## Bos taurus ADP-ribosylation factor-like protein 15 (ARL15)

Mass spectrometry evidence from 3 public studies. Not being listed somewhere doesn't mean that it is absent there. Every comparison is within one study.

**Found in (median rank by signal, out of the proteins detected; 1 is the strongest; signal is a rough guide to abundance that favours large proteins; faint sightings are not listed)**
- milk somatic cells	#350 of 1500 (1 study)
- kidney	#1700 of 5200 (1 study)
- arcuate nucleus	#2900 of 4300 (1 study)